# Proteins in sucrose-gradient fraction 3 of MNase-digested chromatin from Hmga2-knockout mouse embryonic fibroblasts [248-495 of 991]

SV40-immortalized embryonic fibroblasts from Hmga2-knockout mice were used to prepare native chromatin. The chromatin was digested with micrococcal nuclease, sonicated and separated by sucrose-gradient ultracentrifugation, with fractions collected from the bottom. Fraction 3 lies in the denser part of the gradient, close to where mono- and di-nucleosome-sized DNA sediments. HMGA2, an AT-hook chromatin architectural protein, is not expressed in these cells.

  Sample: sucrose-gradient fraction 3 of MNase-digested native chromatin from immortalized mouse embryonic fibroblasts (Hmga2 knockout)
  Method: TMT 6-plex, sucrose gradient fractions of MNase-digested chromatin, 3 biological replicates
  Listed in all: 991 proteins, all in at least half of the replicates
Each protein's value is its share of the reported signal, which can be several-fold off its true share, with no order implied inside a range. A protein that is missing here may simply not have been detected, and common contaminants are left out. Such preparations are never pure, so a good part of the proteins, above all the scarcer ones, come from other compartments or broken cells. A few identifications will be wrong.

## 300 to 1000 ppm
ATP-binding cassette sub-family E member 1 (Abce1) [P61222]: known location: cytoplasm and mitochondrion; Acetyl-CoA acetyltransferase, mitochondrial (Acat1) [Q8QZT1]: known location: mitochondrion; Actin, alpha cardiac muscle 1 (Actc1/Acta1) [P68033]: known location: cytoplasm and cytoskeleton; Alpha-centractin (Actr1a) [P61164]: known location: cytoplasm and cytoskeleton; Actin-related protein 2 (Actr2) [P61161]: known location: cytoplasm and cytoskeleton; Fructose-bisphosphate aldolase A (Aldoa) [P05064]: known location: cytoplasm and myofibril; THO complex subunit 4 (Alyref/Alyref2) [O08583]: known location: nucleus and cytoplasm; Annexin A1 (Anxa1) [P10107]: known location: nucleus and cytoplasm; AP-2 complex subunit alpha-2 (Ap2a2) [P17427]: known location: cell membrane and membrane; AP-2 complex subunit mu (Ap2m1) [P84091]: known location: cell membrane and membrane; Arginine and glutamate-rich protein 1 (Arglu1) [Q3UL36]: known location: nucleus and chromosome; Rho GTPase-activating protein 10 (Arhgap10) [Q6Y5D8]: known location: cytoplasm and perinuclear region; Rho guanine nucleotide exchange factor 7 (Arhgef7) [Q9ES28]: known location: cell junction and focal adhesion; Actin-related protein 2/3 complex subunit 3 (Arpc3) [Q9JM76]: known location: cytoplasm and cytoskeleton; Set1/Ash2 histone methyltransferase complex subunit ASH2 (Ash2l) [Q91X20]: known location: nucleus; ATP synthase peripheral stalk subunit d, mitochondrial (Atp5pd) [Q9DCX2]: known location: mitochondrion; Transcriptional regulator ATRX (Atrx) [Q61687]: known location: nucleus and chromosome; Pre-mRNA-splicing factor SPF27 (Bcas2) [Q9D287]: known location: nucleus and nucleolus; F-actin-capping protein subunit alpha-1 (Capza1) [P47753]: known location: cytoplasm and cytoskeleton; Caveolin-1 (Cav1) [P49817]: known location: Golgi and cell membrane; Caveolae-associated protein 2 (Cavin2) [Q63918]: known location: cytoplasm and cytosol; Chromobox protein homolog 3 (Cbx3) [P23198]: known location: nucleus; Chromobox protein homolog 5 (Cbx5) [Q61686]: known location: nucleus and chromosome; T-complex protein 1 subunit epsilon (Cct5) [P80316]: known location: cytoplasm and cytoskeleton; T-complex protein 1 subunit theta (Cct8) [P42932]: known location: cytoplasm and cytoskeleton.
CD44 antigen (Cd44) [P15379]: known location: cell membrane and cell projection; CD63 antigen (Cd63) [P41731]: known location: cell membrane and lysosome; Cofilin-1 (Cfl1) [P18760]: known location: nucleus and cytoplasm; CLIP-associating protein 1 (Clasp1) [E9Q6L0]; N-acylneuraminate cytidylyltransferase (Cmas) [Q99KK2]: known location: nucleus; Collagen alpha-1(XII) chain (Col12a1) [Q60847]: known location: secreted and extracellular space; Collagen alpha-2(V) chain (Col5a2) [Q3U962]: known location: secreted and extracellular space; Coatomer subunit alpha (Copa) [Q8CIE6]: known location: cytoplasm and Golgi; COP9 signalosome complex subunit 2 (Cops2) [P61202]: known location: cytoplasm and nucleus; COP9 signalosome complex subunit 4 (Cops4) [O88544]: known location: cytoplasm and nucleus; Cleavage and polyadenylation specificity factor subunit 1 (Cpsf1) [Q9EPU4]: known location: nucleus and nucleoplasm; Cleavage and polyadenylation specificity factor subunit 6 (Cpsf6) [Q6NVF9]: known location: nucleus and nucleoplasm; Casein kinase II subunit alpha (Csnk2a1) [Q60737]: known location: nucleus; Cullin-3 (Cul3) [Q9JLV5]: known location: nucleus and Golgi; Cytochrome c, somatic (Cycs) [P62897]: known location: mitochondrion; Probable ATP-dependent RNA helicase DDX10 (Ddx10) [Q80Y44]: known location: cytoplasm and nucleus; Protein diaphanous homolog 3 (Diaph3) [Q9Z207]: known location: cytoplasm and nucleus; Exosome complex exonuclease RRP44 (Dis3) [Q9CSH3]: known location: cytoplasm and nucleus; H/ACA ribonucleoprotein complex subunit DKC1 (Dkc1) [Q9ESX5]: known location: nucleus and nucleolus; Disks large-associated protein 5 (Dlgap5) [Q8K4R9]: known location: nucleus and cytoplasm; DnaJ homolog subfamily A member 2 (Dnaja2) [Q9QYJ0]: known location: membrane; DNA (cytosine-5)-methyltransferase 3A (Dnmt3a) [O88508]: known location: nucleus and chromosome; Deoxynucleotidyltransferase terminal-interacting protein 1 (Dnttip1) [Q99LB0]: known location: nucleus; Polycomb protein EED (Eed) [Q921E6]: known location: nucleus and chromosome; Histone-lysine N-methyltransferase EHMT1 (Ehmt1) [Q5DW34]: known location: nucleus and chromosome.
Histone-lysine N-methyltransferase EHMT2 (Ehmt2) [Q9Z148]: known location: nucleus and chromosome; Eukaryotic translation initiation factor 3 subunit E (Eif3e) [P60229]: known location: cytoplasm and nucleus; Eukaryotic translation initiation factor 3 subunit G (Eif3g) [Q9Z1D1]: known location: cytoplasm and nucleus; Eukaryotic translation initiation factor 3 subunit K (Eif3k) [Q9DBZ5]: known location: nucleus and cytoplasm; Eukaryotic translation initiation factor 3 subunit M (Eif3m) [Q99JX4]: known location: cytoplasm; Eukaryotic initiation factor 4A-I (Eif4a1/Eif4a2) [P60843]: known location: cytoplasm and perinuclear region; ELAV-like protein 1 (Elavl1) [P70372]: known location: cytoplasm and nucleus; Envelope polyprotein (env) [A0A345IT93]; Epidermal growth factor receptor kinase substrate 8 (Eps8) [Q08509]: known location: cytoplasm and cell cortex; Extended synaptotagmin-1 (Esyt1) [Q3U7R1]: known location: endoplasmic reticulum and cell membrane; Eukaryotic peptide chain release factor subunit 1 (Etf1) [Q8BWY3]: known location: cytoplasm; RNA-binding protein EWS (Ewsr1) [Q61545]: known location: nucleus and cytoplasm; Exosome complex component RRP46 (Exosc5) [Q9CRA8]: known location: nucleus and nucleolus; Exosome complex component RRP43 (Exosc8) [Q9D753]: known location: cytoplasm and nucleus; Histone-lysine N-methyltransferase EZH2 (Ezh2) [Q61188]: known location: nucleus and chromosome; Ezrin (Ezr) [P26040]: known location: apical cell membrane and cell projection; Pre-mRNA 3'-end-processing factor FIP1 (Fip1l1) [Q9D824]: known location: nucleus; RNA-binding protein FXR1 (Fxr1) [Q61584]: known location: cytoplasm and cytoplasmic ribonucleoprotein granule; Ras GTPase-activating protein-binding protein 1 (G3bp1) [P97855]: known location: cytoplasm and cytosol; Glyceraldehyde-3-phosphate dehydrogenase (Gapdh) [P16858]: known location: cytoplasm and cytosol; H/ACA ribonucleoprotein complex subunit 1 (Gar1) [Q9CY66]: known location: nucleus and nucleolus; Guanine nucleotide-binding protein G(i) subunit alpha-2 (Gnai2) [P08752]: known location: cytoplasm and cytoskeleton; Guanine nucleotide-binding protein G(I)/G(S)/G(T) subunit beta-2 (Gnb2) [P62880]: known location: cytoplasm and perinuclear region; General transcription factor 3C polypeptide 2 (Gtf3c2) [Q8BL74]: known location: nucleus; General transcription factor IIIC, polypeptide 3 (Gtf3c3) [Q3TMP1].
General transcription factor 3C polypeptide 4 (Gtf3c4) [Q8BMQ2]: known location: nucleus; General transcription factor 3C polypeptide 5 (Gtf3c5) [Q8R2T8]: known location: nucleus; Histone H1.0 (H1-0) [P10922]: known location: nucleus and chromosome; Histone H1.4 (H1-4) [P43274]: known location: nucleus and chromosome; Histone H2AX (H2ax) [P27661]: known location: nucleus and chromosome; Beta-hexosaminidase subunit alpha (Hexa) [P29416]: known location: lysosome; Beta-hexosaminidase subunit beta (Hexb) [P20060]: known location: lysosome and cytoplasmic vesicle; High mobility group protein B1 (Hmgb1) [P63158]: known location: nucleus and cytoplasm; Non-histone chromosomal protein HMG-17 (Hmgn2) [P09602]: known location: nucleus and cytoplasm; Heterogeneous nuclear ribonucleoprotein D-like (Hnrnpdl) [D3YTQ3]; Heterogeneous nuclear ribonucleoprotein F (Hnrnpf) [Q9Z2X1]: known location: nucleus and nucleoplasm; Heterogeneous nuclear ribonucleoprotein H3 (Hnrnph3) [D3Z3N4]; Histone PARylation factor 1 (Hpf1) [Q8CFE2]: known location: chromosome and nucleus; Peroxisomal multifunctional enzyme type 2 (Hsd17b4) [P51660]: known location: peroxisome; Heat shock protein HSP 90-beta (Hsp90ab1) [P11499]: known location: cytoplasm and melanosome; 60 kDa heat shock protein, mitochondrial (Hspd1) [P63038]: known location: mitochondrion; Protein Red (Ik) [Q9Z1M8]: known location: nucleus and nucleoplasm; Scaffold protein ILK (Ilk) [O55222]: known location: cell junction and focal adhesion; Lysine-specific histone demethylase 1A (Kdm1a) [Q6ZQ88]: known location: nucleus and chromosome; Far upstream element-binding protein 2 (Khsrp) [Q3U0V1]: known location: nucleus and cytoplasm; Lysosome-associated membrane glycoprotein 1 (Lamp1) [P11438]: known location: lysosome and endosome membrane; La-related protein 4 (Larp4) [Q8BWW4]: known location: cytoplasm and stress granule; LIM and senescent cell antigen-like-containing domain protein 1 (Lims1) [Q99JW4]: known location: cell junction and focal adhesion; Protein ERGIC-53 (Lman1) [Q9D0F3]: known location: endoplasmic reticulum and Golgi; Luc7-like protein 3 (Luc7l3) [Q5SUF2]: known location: nucleus.
Malate dehydrogenase, mitochondrial (Mdh2) [P08249]: known location: mitochondrion; Mitotic deacetylase associated SANT domain protein (Mideas) [E9Q2I4]; Myosin light polypeptide 6 (Myl6) [Q60605]; N-alpha-acetyltransferase 25, NatB auxiliary subunit (Naa25) [Q8BWZ3]: known location: cytoplasm; Nucleolar protein 58 (Nop58) [Q6DFW4]: known location: nucleus and nucleolus; E3 SUMO-protein ligase NSE2 (Nsmce2) [Q91VT1]: known location: nucleus and chromosome; Cleavage and polyadenylation specificity factor subunit 5 (Nudt21) [Q9CQF3]: known location: nucleus and cytoplasm; Polyadenylate-binding protein (Pabpc4) [A3KFU5]; Protein kinase C and casein kinase substrate in neurons protein 2 (Pacsin2) [Q9WVE8]: known location: cytoplasm and cytoskeleton; Poly(rC)-binding protein 1 (Pcbp1) [P60335]: known location: nucleus and cytoplasm; Poly(rC)-binding protein 2 (Pcbp2) [Q61990]: known location: nucleus and cytoplasm; Protein disulfide-isomerase A3 (Pdia3) [P27773]: known location: endoplasmic reticulum and melanosome; Prohibitin 1 (Phb1) [P67778]: known location: mitochondrion and nucleus; Prohibitin-2 (Phb2) [O35129]: known location: mitochondrion and cytoplasm; PHD finger-like domain-containing protein 5A (Phf5a) [P83870]: known location: nucleus; Procollagen-lysine,2-oxoglutarate 5-dioxygenase 1 (Plod1) [Q9R0E2]: known location: rough endoplasmic reticulum membrane; Pleiotropic regulator 1 (Plrg1) [Q922V4]: known location: nucleus; DNA-directed RNA polymerase I subunit RPA1 (Polr1a) [O35134]: known location: nucleus and nucleolus; DNA-directed RNA polymerase I subunit RPA2 (Polr1b) [P70700]: known location: nucleus and nucleolus; DNA-directed RNA polymerase II subunit RPB3 (Polr2c) [P97760]: known location: nucleus; Peptidyl-prolyl cis-trans isomerase A (Ppia) [P17742]: known location: cytoplasm and secreted; Peptidyl-prolyl cis-trans isomerase G (Ppig) [A2AR02]: known location: nucleus; Serine/threonine-protein phosphatase PP1-alpha catalytic subunit (Ppp1ca) [P62137]: known location: cytoplasm and nucleus; Serine/threonine-protein phosphatase 1 regulatory subunit 10 (Ppp1r10) [Q80W00]: known location: nucleus and chromosome; Pre-mRNA-splicing factor 38B (Prpf38b) [Q80SY5]: known location: nucleus.
26S proteasome regulatory subunit 6A (Psmc3) [O88685]: known location: cytoplasm and nucleus; 26S proteasome non-ATPase regulatory subunit 11 (Psmd11) [Q8BG32]; Ras-related protein Rab-6A (Rab6a/Rab6b) [P35279]: known location: Golgi and cytoplasmic vesicle; Ras-related protein Rab-7a (Rab7a) [P51150]: known location: cytoplasmic vesicle and phagosome membrane; Small ribosomal subunit protein RACK1 (Rack1) [P68040]: known location: cell membrane and cytoplasm; Ankycorbin (Rai14) [Q9EP71]: known location: cytoplasm and cytoskeleton; Retinoblastoma-binding protein 5 (Rbbp5) [Q8BX09]: known location: nucleus; RNA-binding protein 25 (Rbm25) [B2RY56]: known location: nucleus and cytoplasm; RNA-binding protein 39 (Rbm39) [Q8VH51]: known location: nucleus; RNA-binding protein 7 (Rbm7) [Q9CQT2]: known location: nucleus and nucleoplasm; RNA-binding protein 8A (Rbm8a) [Q9CWZ3]: known location: nucleus and cytoplasm; Ribosomal oxygenase 2 (Riox2) [Q8CD15]: known location: nucleus and nucleolus; E3 ubiquitin-protein ligase RING2 (Rnf2) [Q9CQJ4]: known location: nucleus and cytoplasm; Large ribosomal subunit protein uL16 (Rpl10/Rpl10l) [Q6ZWV3]: known location: cytoplasm; Large ribosomal subunit protein uL11 (Rpl12) [P35979]: known location: cytoplasm; Large ribosomal subunit protein uL22 (Rpl17) [Q9CPR4]: known location: cytoplasm; Large ribosomal subunit protein eL22 (Rpl22) [P67984]: known location: cytoplasm; Large ribosomal subunit protein uL14 (Rpl23) [P62830]: known location: cytoplasm; Large ribosomal subunit protein uL15 (Rpl27a) [P14115]: known location: cytoplasm; Large ribosomal subunit protein eL28 (Rpl28) [P41105]: known location: cytoplasm; Large ribosomal subunit protein eL30 (Rpl30) [P62889]: known location: cytoplasm; Large ribosomal subunit protein eL31 (Rpl31) [P62900]: known location: cytoplasm; Large ribosomal subunit protein eL32 (Rpl32) [P62911]: known location: cytoplasm; Large ribosomal subunit protein eL34 (Rpl34) [Q9D1R9]: known location: cytoplasm and cytosol; Large ribosomal subunit protein eL33 (Rpl35a) [O55142]: known location: cytoplasm.
Large ribosomal subunit protein eL38 (Rpl38) [Q9JJI8]: known location: cytoplasm; Large ribosomal subunit protein uL4 (Rpl4) [Q9D8E6]: known location: cytoplasm; Large ribosomal subunit protein eL6 (Rpl6) [P47911]: known location: cytoplasm and cytosol; Large ribosomal subunit protein eL8 (Rpl7a) [P12970]: known location: cytoplasm; Large ribosomal subunit protein uL2 (Rpl8) [P62918]: known location: cytoplasm; Large ribosomal subunit protein uL6 (Rpl9) [P51410]: known location: cytoplasm; Large ribosomal subunit protein P2 (Rplp2) [P99027]; Small ribosomal subunit protein uS11 (Rps14) [P62264]: known location: cytoplasm and nucleus; Small ribosomal subunit protein uS19 (Rps15) [P62843]: known location: cytoplasm; Small ribosomal subunit protein uS8 (Rps15a) [P62245]: known location: cytoplasm and nucleus; Small ribosomal subunit protein eS17 (Rps17) [P63276]: known location: cytoplasm and nucleus; Small ribosomal subunit protein uS10 (Rps20) [P60867]: known location: cytoplasm; Small ribosomal subunit protein uS12 (Rps23) [P62267]: known location: cytoplasm and cytosol; Small ribosomal subunit protein eS24 (Rps24) [P62849]: known location: cytoplasm and nucleus; Small ribosomal subunit protein eS25 (Rps25) [P62852]: known location: cytoplasm; Small ribosomal subunit protein uS2 (Rpsa) [P14206]: known location: cell membrane and cytoplasm; Ras suppressor protein 1 (Rsu1) [Q01730]; RNA-splicing ligase RtcB homolog (Rtcb) [Q99LF4]: known location: nucleus and cytoplasm; Protein S100-A10 (S100a10) [P08207]; Histone deacetylase complex subunit SAP130 (Sap130) [Q8BIH0]: known location: nucleus; SAP domain-containing ribonucleoprotein (Sarnp) [Q9D1J3]: known location: nucleus; ADP/ATP translocase 1 (Slc25a4) [P48962]: known location: mitochondrion and membrane; Amino acid transporter heavy chain SLC3A2 (Slc3a2) [P10852]: known location: apical cell membrane and cell membrane; Structural maintenance of chromosomes protein 5 (Smc5) [Q8CG46]: known location: nucleus and chromosome; Structural maintenance of chromosomes protein 6 (Smc6) [Q924W5]: known location: nucleus and chromosome.
WD40 repeat-containing protein SMU1 (Smu1) [Q3UKJ7]: known location: cytoplasm and nucleus; U1 small nuclear ribonucleoprotein C (Snrpc) [Q62241]: known location: nucleus; Small nuclear ribonucleoprotein Sm D1 (Snrpd1) [P62315]: known location: cytoplasm and cytosol; Small nuclear ribonucleoprotein Sm D3 (Snrpd3) [P62320]: known location: cytoplasm and cytosol; Small nuclear ribonucleoprotein F (Snrpf) [P62307]: known location: cytoplasm and cytosol; NHP2-like protein 1 (Snu13) [Q9D0T1]: known location: nucleus and nucleolus; S1 RNA-binding domain-containing protein 1 (Srbd1) [Q497V5]; Serine/arginine-rich splicing factor 1 (Srsf1) [Q6PDM2]: known location: cytoplasm and nucleus; Serine/arginine-rich splicing factor 10 (Srsf10) [Q9R0U0]: known location: nucleus; Serine/arginine-rich splicing factor 3 (Srsf3) [P84104]: known location: nucleus and cytoplasm; Serine/arginine-rich splicing factor 6 (Srsf6) [Q3TWW8]: known location: nucleus; Polycomb protein Suz12 (Suz12) [Q80U70]: known location: nucleus and chromosome; TAF15 RNA polymerase II, TATA box binding protein (TBP)-associated factor (Taf15) [Q8BQ46]; Transcription elongation factor A protein 1 (Tcea1) [P10711]: known location: nucleus; Treacle protein (Tcof1) [O08784]: known location: nucleus and nucleolus; Thymocyte nuclear protein 1 (Thyn1) [Q91YJ3]: known location: nucleus; Transmembrane 9 superfamily member 3 (Tm9sf3) [Q9ET30]: known location: membrane; Transmembrane emp24 domain-containing protein 10 (Tmed10) [Q9D1D4]: known location: endoplasmic reticulum and Golgi; Transmembrane emp24 domain-containing protein 2 (Tmed2) [Q9R0Q3]: known location: cytoplasmic vesicle membrane and cytoplasmic vesicle; Mitochondrial import receptor subunit TOM70 (Tomm70) [Q9CZW5]: known location: mitochondrion; Transformer-2 protein homolog alpha (Tra2a) [Q6PFR5]: known location: nucleus; Splicing factor U2AF 35 kDa subunit (U2af1) [Q9D883]: known location: nucleus; Splicing factor U2AF 65 kDa subunit (U2af2) [P26369]: known location: nucleus; E3 ubiquitin-protein ligase UBR2 (Ubr2) [Q6WKZ8]: known location: nucleus and chromosome; Vesicle-associated membrane protein-associated protein A (Vapa) [Q9WV55]: known location: endoplasmic reticulum and cell membrane.
Non-selective voltage-gated ion channel VDAC2 (Vdac2) [Q60930]: known location: mitochondrion and membrane; Non-selective voltage-gated ion channel VDAC3 (Vdac3) [Q60931]: known location: mitochondrion and membrane; Protein virilizer homolog (Virma) [A2AIV2]: known location: nucleus and nucleoplasm; WD repeat-containing protein 5 (Wdr5) [P61965]: known location: nucleus; WD repeat-containing protein 82 (Wdr82) [Q8BFQ4]: known location: nucleus and chromosome; Widely-interspaced zinc finger motifs (Wiz) [F6ZBR8]; Y-box-binding protein 1 (Ybx1) [P62960]: known location: cytoplasm and nucleus; Y-box-binding protein 3 (Ybx3) [Q9JKB3]: known location: cytoplasm and nucleus; Zinc finger CCCH domain-containing protein 13 (Zc3h13) [E9Q784]: known location: nucleus and nucleoplasm; Zinc finger RNA-binding protein (Zfr) [O88532]: known location: nucleus and cytoplasm.

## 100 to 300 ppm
Beta-centractin (Actr1b) [Q8R5C5]: known location: cytoplasm and cytoskeleton; Barrier-to-autointegration factor (Banf1) [O54962]: known location: nucleus and chromosome; CUGBP Elav-like family member 1 (Celf1) [P28659]: known location: nucleus and cytoplasm; COP9 signalosome complex subunit 6 (Cops6) [O88545]: known location: cytoplasm and nucleus; Cytochrome c oxidase subunit 6C (Cox6c) [Q9CPQ1]: known location: mitochondrion; Protein DEK (Dek) [Q7TNV0]: known location: nucleus; EH domain-containing protein 2 (Ehd2) [Q8BH64]: known location: cell membrane and membrane; ESF1 homolog (Esf1) [Q3V1V3]: known location: nucleus and nucleolus; Exosome complex component RRP40 (Exosc3) [Q7TQK4]: known location: cytoplasm and nucleus; Exosome complex exonuclease RRP42 (Exosc7) [Q9D0M0]: known location: nucleus and nucleolus; Exosome complex component RRP45 (Exosc9) [Q9JHI7]: known location: cytoplasm and nucleus; Small ribosomal subunit protein eS30 (Fau) [P62867]; Histone H3.3 (H3-3a/H3-5) [P84244]: known location: nucleus and chromosome; Cation-independent mannose-6-phosphate receptor (Igf2r) [Q07113]: known location: Golgi and endosome membrane.
Histone-lysine N-methyltransferase 2D (Kmt2d) [Q6PDK2]: known location: nucleus; Lysosome-associated membrane glycoprotein 2 (Lamp2) [P17047]: known location: lysosome and endosome membrane; Galectin-1 (Lgals1) [P16045]: known location: secreted and extracellular space; Vesicular integral-membrane protein VIP36 (Lman2) [Q9DBH5]: known location: Golgi; Putative RNA-binding protein Luc7-like 2 (Luc7l2) [Q7TNC4]: known location: nucleus and nucleoplasm; Mesencephalic astrocyte-derived neurotrophic factor (Manf) [Q9CXI5]: known location: secreted and endoplasmic reticulum; ATPase MORC2A (Morc2a) [Q69ZX6]: known location: nucleus and cytoplasm; Non-structural maintenance of chromosomes element 1 homolog (Nsmce1) [Q9D720]: known location: nucleus and chromosome; Nuclear pore complex protein Nup133 (Nup133) [Q8R0G9]: known location: nucleus and nuclear pore complex; DNA-directed RNA polymerases I, II, and III subunit RPABC3 (Polr2h) [Q923G2]: known location: nucleus and nucleolus; Protein phosphatase 1 regulatory subunit 21 (Ppp1r21) [Q3TDD9]: known location: early endosome; Peroxiredoxin-1 (Prdx1) [P35700]: known location: cytoplasm; 26S proteasome non-ATPase regulatory subunit 6 (Psmd6) [Q99JI4]; Ras-related protein Rab-11B (Rab11b) [P46638]: known location: recycling endosome membrane and cytoplasmic vesicle.
RNA-binding protein 3 (Rbm3) [O89086]: known location: nucleus and cytoplasm; REST corepressor 1 (Rcor1) [Q8CFE3]: known location: nucleus; Large ribosomal subunit protein eL18 (Rpl18) [P35980]: known location: cytoplasm and cytosol; Large ribosomal subunit protein eL21 (Rpl21) [O09167]: known location: cytoplasm and cytosol; Large ribosomal subunit protein P1 (Rplp1) [P47955]; Small ribosomal subunit protein eS21 (Rps21) [Q9CQR2]: known location: cytoplasm and cytosol; Small ribosomal subunit protein eS28 (Rps28) [P62858]: known location: cytoplasm and cytosol; Splicing factor 1 (Sf1) [Q64213]: known location: nucleus; Serine/arginine repetitive matrix protein 1 (Srrm1) [Q52KI8]: known location: nucleus; 14-3-3 protein epsilon (Ywhae) [P62259]: known location: nucleus and cytoplasm.